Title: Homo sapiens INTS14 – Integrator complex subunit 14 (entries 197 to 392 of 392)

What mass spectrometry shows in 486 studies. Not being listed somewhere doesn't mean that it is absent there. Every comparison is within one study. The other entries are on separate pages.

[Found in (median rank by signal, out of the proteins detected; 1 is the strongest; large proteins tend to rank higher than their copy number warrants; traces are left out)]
  hTERT RPE-1 cells | #4000 of 7800 (2 studies, 3800 to 4200)
  Mono-Mac-6 cells | #3500 of 6000 (1 study)
  mesenchymal stem cells | #3800 of 6900 (2 studies, 3000 to 4600)
  SD-1 cells | #3500 of 5700 (1 study)
  22Rv1 cells | #3600 of 6300 (4 studies, 2700 to 3800)
  Flp-In T-REx 293 cells | #4200 of 8300 (1 study)
  MCF10A cells | #3900 of 7200 (5 studies, 2600 to 4500)
  AML cells | #3500 of 5700 (3 studies, 3300 to 3600)
  ovarian tumor | #4000 of 7300 (3 studies, 3700 to 4200)
  Huh7 cells | #4000 of 7400 (9 studies, middle half 3500 to 4300)
  THP-1 cells | #3600 of 6100 (8 studies, middle half 3400 to 4000)
  OCI-AML5 cells | #3600 of 5900 (1 study)
  HLE-B3 cells | #3200 of 4600 (1 study)
  U1 cells (Homo sapiens with Human immunodeficiency virus 1) | #3700 of 6400 (1 study)
  HFFF2 cells (Homo sapiens with Human betaherpesvirus 5) | #3900 of 6800 (1 study)
  cancer-associated fibroblasts | #3800 of 6400 (1 study)
  kidney | #3800 of 6400 (1 study)
  THP-1 cells (Homo sapiens with Semliki Forest virus) | #3300 of 4900 (1 study)
  EGI-1 cells | #3600 of 5800 (1 study)
  fibroblasts | #4100 of 7300 (3 studies, 3800 to 4600)
  induced hepatocytes | #3600 of 5900 (1 study)
  Hep3B2.1-7 cells | #3900 of 6600 (1 study)
  renal proximal tubular epithelial cells (Homo sapiens with BK polyomavirus) | #4100 of 7500 (1 study)
  gastric cancer cell lines | #4100 of 7500 (1 study)
  RPMI-8226 cells | #3800 of 6200 (2 studies, 3300 to 4200)
  bone marrow mesenchymal stem cells | #4000 of 7100 (1 study)
  SIG-M5 cells | #3600 of 5800 (1 study)
  LX-2 cells | #4100 of 7300 (2 studies, 3800 to 4400)
  HPAC cells | #3800 of 6100 (1 study)
  fibroblasts (Homo sapiens with Murine respirovirus) | #4100 of 7300 (1 study)
  HEL cells | #3600 of 5500 (1 study)
  pancreatic cancer cells | #4000 of 7000 (2 studies)
  double-positive cells | #3600 of 5800 (1 study)
  intestinal epithelial cell monolayers | #3600 of 5500 (1 study)
  memory T cells | #3600 of 5500 (1 study)
  Huh7 cells (Homo sapiens with MERS coronavirus) | #4000 of 6900 (1 study)
  EBC-1 cells | #4100 of 7100 (1 study)
  Burkitt lymphoma tumor | #3400 of 4900 (1 study)
  umbilical vein endothelial cells | #3900 of 6500 (1 study)
  HaCaT cells (Homo sapiens with Human alphaherpesvirus 1) | #3700 of 5800 (1 study)
  BT-549 cells | #4100 of 7200 (2 studies, 4100 to 4200)
  Huh7 cells (Homo sapiens with Severe acute respiratory syndrome coronavirus 2) | #4200 of 7600 (1 study)
  SKM-1 cells | #3800 of 6000 (1 study)
  neurons | #3700 of 5800 (1 study)
  HUVEC | #4500 of 8500 (3 studies, 3300 to 4900)
  SNU-423 cells | #4000 of 6600 (1 study)
  MV4-11 cells | #4200 of 7400 (3 studies, 3700 to 4900)
  THP-1 macrophages | #3900 of 6300 (2 studies, 3200 to 4700)
  Hs 578T cells | #3700 of 5500 (1 study)
  colon organoids | #4300 of 7500 (1 study)
  osteoblasts | #4200 of 7100 (1 study)
  articular chondrocytes | #4300 of 7200 (1 study)
  GAMG cells | #4200 of 7000 (2 studies, 3800 to 4600)
  OV231 cells | #4200 of 7200 (1 study)
  fibroblasts (Homo sapiens with Human betaherpesvirus 5) | #4200 of 6900 (1 study)
  AGS cells | #4000 of 6500 (2 studies, 3400 to 4700)
  CD4+ T cells | #4400 of 7700 (2 studies, 3900 to 4900)
  SNU-C5 cells | #4500 of 8000 (1 study)
  A549 cells (Homo sapiens with Influenza A virus) | #4800 of 8800 (2 studies, 4100 to 5400)
  peripheral blood mononuclear cells | #4100 of 6500 (2 studies, 3800 to 4300)
  SK-N-BE(2) cells | #4100 of 6600 (2 studies, 3100 to 5100)
  QBI-293 cells | #4300 of 7000 (1 study)
  prostate cancer cells | #5000 of 9600 (1 study)
  iPSC-derived myoblasts | #3900 of 5700 (1 study)
  trophectoderm-like cells | #4800 of 8600 (1 study)
  renal proximal tubular epithelial cells | #4500 of 7500 (1 study)
  skin organoid epidermis | #4300 of 7100 (1 study)
  pluripotent stem cells | #3900 of 5600 (1 study)
  DKFZ-BT40 cells | #3900 of 5600 (1 study)
  VL-17A cells | #4100 of 6100 (1 study)
  iPSC-derived endothelial cells | #4300 of 6700 (1 study)
  IMR-90 cells | #4500 of 7500 (1 study)
  differentiated neural progenitor cells | #4000 of 5900 (1 study)
  colorectal cancer organoids | #4200 of 6400 (1 study)
  A2780 cells | #4500 of 7600 (2 studies, 3900 to 5200)
  Huh7 cells (Homo sapiens with SARS coronavirus) | #4200 of 6500 (1 study)
  OVCAR-8 cells | #4100 of 6000 (1 study)
  SNU-C5 cells (Homo sapiens with Escherichia coli) | #5000 of 9100 (1 study)
  lentoid bodies | #4900 of 8700 (1 study)
  BT-20 cells | #4700 of 8100 (1 study)
  brain endothelial cells | #4900 of 8500 (1 study)
  CD8+ CAR-T cells | #4200 of 6400 (1 study)
  dermal fibroblasts | #4500 of 7200 (2 studies, 3300 to 5700)
  jejunal enteroids | #4400 of 6700 (1 study)
  MFM223 and MDA-MB-231 cells | #4400 of 6900 (1 study)
  HEK293 Flp-In cells | #4900 of 8400 (1 study)
  pancreas | #4300 of 6400 (1 study)
  dermal microvascular endothelial cells | #4300 of 6500 (1 study)
  HepG2 cells | #4900 of 8200 (9 studies, middle half 4200 to 5100)
  GSC456 glioblastoma stem cells | #4500 of 7000 (1 study)
  Merkel cell carcinoma xenograft tumor (Homo sapiens with Mus musculus) | #5600 of 11000 (1 study)
  aortic endothelial cells | #5000 of 8600 (1 study)
  lung | #5400 of 9800 (2 studies, 5100 to 5700)
  SEM cells | #4900 of 8100 (1 study)
  fibroblasts (Homo sapiens with human cytomegalovirus) | #4400 of 6600 (1 study)
  LPS141 cells | #4900 of 8200 (1 study)
  U-87 MG cells | #4800 of 7900 (2 studies, 4500 to 5200)
  cardiac organoids | #4400 of 6600 (1 study)
  iPSC-derived midbrain progenitor cells | #4500 of 6700 (1 study)
  MCF7 and T47D cells | #4700 of 7400 (1 study)
  kidney endothelial cells | #5100 of 8500 (1 study)
  patient-derived tumoroids | #4500 of 6600 (1 study)
  endothelial colony forming cells | #5100 of 8300 (1 study)
  lung endothelial cells | #5100 of 8500 (1 study)
  THP-1 macrophages (Homo sapiens with Vaccinia virus) | #4700 of 7200 (1 study)
  A-498 cells | #4800 of 7400 (1 study)
  cholangiocytes | #4800 of 7500 (1 study)
  medulloblastoma | #5000 of 8200 (1 study)
  NCI-H1975 cells | #5000 of 7900 (1 study)
  medulloblastoma tumor | #5100 of 8300 (1 study)
  WM239A cells | #4800 of 7100 (1 study)
  liver endothelial cells | #5200 of 8400 (1 study)
  SK-MEL-147 cells | #5100 of 8000 (1 study)
  BLM cells | #5100 of 7700 (1 study)
  microglia | #4900 of 7200 (1 study)
  SW1463 cells | #5400 of 8600 (1 study)
  kidney tubular epithelial cells | #5600 of 9200 (1 study)
  foreskin fibroblasts | #5500 of 9000 (1 study)
  mammary xenograft tumor (Homo sapiens with Mus musculus) | #5200 of 8100 (1 study)
  SK-MEL-2 cells | #5200 of 8000 (1 study)
  blood outgrowth endothelial cells | #5300 of 8300 (1 study)
  cardiac endothelial cells | #5400 of 8400 (1 study)
  BE(2)-C cells | #5100 of 7400 (1 study)
  colorectal tumor | #6000 of 10000 (1 study)
  glioblastoma cells | #5800 of 8700 (2 studies, 4500 to 7100)

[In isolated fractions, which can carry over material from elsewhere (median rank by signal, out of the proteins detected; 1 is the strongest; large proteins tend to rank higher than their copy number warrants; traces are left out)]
  Huh7 cells, nucleus | #1000 of 4200 (1 study)
  PC-3 cells, membranes | #1100 of 4600 (1 study)
  HEK293 cells, chromatin | #1200 of 4500 (1 study)
  HEK293F cells, nucleus | #1500 of 5100 (1 study)

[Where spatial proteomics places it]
  nucleus | U2OS cells, NCI-H1568 cells, NCI-H1975 cells, NCI-H2009 cells, NCI-H727 cells, Flp-In 293 cells, HEK293 cells, THP-1 cells

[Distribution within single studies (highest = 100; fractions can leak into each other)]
  SET-2 cells 100, ML-2 cells 94, HEL92.1.7 cells 93, NB4 cells 88, down to SIG-M5 cells 47
  RPMI-7951 cells 100, A375 cells 94, G-361 cells 94, SK-MEL-3 cells 79, down to SH-4 cells 50
  MIA PaCa-2 cells 100, Panc 10.05 cells 70, AsPC-1 cells 62, PANC-1 cells 49, down to HPAC cells 34
  fractions of neural stem cells: nucleus 100, whole 35, cytosol 26

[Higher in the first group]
  EBV infection (4 days) vs uninfected — primary B cells isolated from human peripheral blood and cultured — 1.4-fold (n=3)
  EBV infection (7 days) vs uninfected — primary B cells isolated from human peripheral blood and cultured — 1.3-fold (n=3)
  EBV infection (14 days) vs uninfected — primary B cells isolated from human peripheral blood and cultured — 1.3-fold (n=3)
  STM METTL3 inhibitor vs DMSO — secreted proteins in conditioned medium of cultured human cells — 1.3-fold (n=4)
  heat shock vs control — crude chromatin fraction of human HEK293 cells — 2.9-fold (n=3)
  heat shock followed by recovery vs control — crude chromatin fraction of human HEK293 cells — 2.4-fold (n=3)
  MG132 vs DMSO in cysteine-free medium — human HEK293T cells — 2.8-fold (n=4)
  MLN4924 vs DMSO in cysteine-free medium — human HEK293T cells — 1.9-fold (n=4)
  5 uM brequinar (7 days) vs DMSO — human PaTu-8902 pancreatic cancer cells — 1.4-fold (n=3)
  48 h after enzymatic dissociation vs undissociated monolayer — human induced pluripotent stem cell-derived retinal pigment epithelium monolayers — 1.3-fold (n=3)
  temozolomide for 6 days vs untreated — human U251 glioblastoma cells under continuous temozolomide treatment — 1.6-fold (n=5)
  H2O2 (60 min) vs untreated — chromatin fraction of human U2OS cells — 1.7-fold (n=4)

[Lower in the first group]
  PRDX6 knockdown vs control siRNA — human A549 lung carcinoma cells — quantified only in Control (n=3)
  17-AAG vs DMSO, in wild-type cells — human cultured cell line — 1.8-fold (n=3)
  5 µM FRB44 vs untreated — patient-derived GNS166 glioma stem cells cultured as adherent neural stem cell cultures — 2.2-fold (n=4)
  5 µM FRB56 vs untreated — patient-derived GNS166 glioma stem cells cultured as adherent neural stem cell cultures — 2-fold (n=4)
  HA-tagged Orf9b expression vs mock, in TOM70 knockdown cells — human HEK293 cells grown on galactose medium — quantified only in KD mock (n=4)
  cycloheximide (100 µg/ml, 24 h) vs DMSO — human HEK293 cells — 1.3-fold (n=3)
  CC-885 (1 µM, 24 h) vs DMSO — human HEK293 cells — 1.3-fold (n=3)
  DMAG-17 (3 days) vs untreated — proliferative early-passage human IMR90 lung fibroblasts — 1.9-fold (n=3)
  9 days of differentiation vs undifferentiated iPSCs — human iPSC-derived NGN2-induced glial-free excitatory neurons (igNeurons) differentiated from iPSCs — 3.6-fold (n=3)
  day 40 neurons vs undifferentiated iPSCs — human iPSC-derived NGN2-induced glial-free excitatory neurons (igNeurons) differentiated from iPSCs — quantified only in iPSC day 0 (n=3)
  day 14 of neuronal induction vs undifferentiated iPSCs — human iPSC-derived cells carrying doxycycline-inducible NGN2, cultured feeder-free — 1.6-fold (n=3)
  iPSC 201B7 vs parental dermal fibroblasts — human induced pluripotent stem cells 201B7 vs human dermal fibroblasts HDF1388 in culture — 7-fold (n=3)
  day 60 vs day 5 of maturation, cTnC D65A mutant — human iPSC-derived cardiomyocytes — 2.8-fold (n=3)
  day 10 of neuronal differentiation vs undifferentiated iPSCs — human KOLF2.1J iPSCs differentiated into neurons in culture — 1.9-fold (n=5)
  day 14 of neuronal differentiation vs undifferentiated iPSCs — human KOLF2.1J iPSCs differentiated into neurons in culture — 2.3-fold (n=5)
  day 21 of neuronal differentiation vs undifferentiated iPSCs — human KOLF2.1J iPSCs differentiated into neurons in culture — 2.3-fold (n=5)
  day 28 of neuronal differentiation vs undifferentiated iPSCs — human KOLF2.1J iPSCs differentiated into neurons in culture — 2.4-fold (n=5)
  apical-out suspension culture vs Matrigel culture, both in differentiation medium for 6 days — human jejunal enteroids derived from adult stem cells — 5.1-fold (n=4)
  imatinib-resistant ImR vs parental K562, both drug-free — human K562 chronic myeloid leukemia cells and their imatinib-resistant derivative ImR — 1.3-fold (n=4)
  10 nM R1881 vs ethanol vehicle — human LNCaP cells grown in charcoal-stripped serum medium — 1.9-fold (n=3)
  co-culture with neural progenitor cells vs spheroids alone — human MCF-7 breast cancer cells FACS-sorted from 3D spheroids — 1.3-fold (n=4)
  day 3 vs day 0 of neuronal induction, 2D culture — human ReNcell neural stem cells differentiated into neurons — 1.4-fold (n=2)
  day 8 vs day 0 of neuronal induction, 2D culture — human ReNcell neural stem cells differentiated into neurons — 1.5-fold (n=2)
  day 18 vs day 0 of neuronal induction, 2D culture — human ReNcell neural stem cells differentiated into neurons — 1.8-fold (n=2)
  500 nM decitabine vs untreated — human SKOV3-IP1 ovarian cancer cells — 3.9-fold (n=3)
  MZ1-resistant vs parental — human SUM159 breast cancer cells — 4.1-fold (n=4)
  reconditioning with whole blood vs decellularized — tissue-engineered human veins — 1.5-fold (n=15)

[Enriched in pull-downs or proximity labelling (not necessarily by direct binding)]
  StcE E447D pull-down vs unenriched lysate — StcE E447D mucin pull-downs from human Capan-2 pancreatic cancer cell lysate vs human Capan-2 pancreatic cancer cell lysate — 17-fold (n=3)
  anti-FLAG (FLAG-TCF7L1) pull-down vs IgG control — chromatin immunoprecipitates from doxycycline-induced human H9-TCF7L1 embryonic stem cells — quantified only in FLAG-TCF7L1 (n=3)
  nsp1-BioID2 pull-down vs BioID2-HA control pull-down — streptavidin pull-downs of biotinylated proteins from human HEK293 cells expressing BioID2 fusions — quantified only in nsp1-BioID2 (n=2)
  INTS10 pull-down vs GFP control — tandem affinity purifications from human HEK Flp-In cells — quantified only in INTS10 bait (n=4)
  INTS13 C-terminal deletion pull-down vs GFP control, normal growth — tandem affinity purifications from human HEK Flp-In cells — 180000-fold (n=4)
  INTS13 C-terminal deletion pull-down vs GFP control, EGF stimulation — tandem affinity purifications from human HEK Flp-In cells — 3200-fold (n=4)
  INTS13 C-terminal deletion pull-down vs GFP control, heat stress — tandem affinity purifications from human HEK Flp-In cells — 1900-fold (n=4)
  PSMC2-BirA* pull-down vs BirA* alone — streptavidin pull-downs from human HEK293T (Flp-In T-REx 293) cells with tetracycline-induced expression of the biotin ligase BirA*, grown with biotin — 5.3-fold (n=4)
  nucleosome pull-down vs empty beads — streptavidin-bead pull-downs from human HEK293T cell lysate — quantified only in nucleosome (n=3)
  chromatosome (unmodified H1.2) pull-down vs empty beads — streptavidin-bead pull-downs from human HEK293T cell lysate — quantified only in chromatosome unmodified (n=3)
  late endosome/lysosome APEX2 (LAMTOR1) vs cytosolic APEX2 (NES) — streptavidin pull-downs of APEX2-biotinylated proteins from human HEK293T cells — 2.9-fold (n=3)
  CXXC1 pull-down vs IgG control — anti-IgG, anti-CXXC1 and anti-SETD1 immunoprecipitations from human multiple myeloma cells — quantified only in CXXC1 IP (n=4)
  HA-RPB3 pull-down vs untagged control pull-down — anti-HA pull-downs of the chromatin fraction from human U2OS SPT6-AID cells — quantified only in HA-RPB3 control (n=3)
  YFP-PML pull-down vs wild-type control pull-down, both treated with 1 uM arsenic for 2 h — anti-GFP nanobody pull-downs from nuclear extracts of human U2OS cells — quantified only in YFP-PML arsenic (n=4)

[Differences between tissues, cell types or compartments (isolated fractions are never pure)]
  nucleus vs cytosol, resting cells — Homo sapiens CD4+ T cells — 3.9-fold higher (n=3)
  nuclear vs cytoplasmic fraction, mock-infected — Homo sapiens foreskin fibroblasts — 12-fold higher (n=3)
  nuclear fraction vs cytoplasmic fraction — Homo sapiens HEK293F cells — 4.9-fold higher (n=4)
  HUVECs vs iPSCs — Homo sapiens — 2.8-fold lower (n=3)
  nucleus vs whole cell input — human neural stem cells — 2.9-fold higher (n=4)
  nucleus vs cytosol — human neural stem cells — 3.8-fold higher (n=4)

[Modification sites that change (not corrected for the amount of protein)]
  S387 phosphorylation (Q96SY0): 30 min anti-IgM stimulation vs unstimulated, both with DMSO solvent — human BL-2 Burkitt lymphoma cells — 2.3-fold higher (n=2)
  S387 phosphorylation (Q96SY0): 10% serum (10 min) vs untreated — human DLD-1 cells — 3.2-fold higher (n=4)
  S387 phosphorylation (Q96SY0): 10% serum (10 min) vs untreated — human HaCaT cells — 3.2-fold higher (n=4)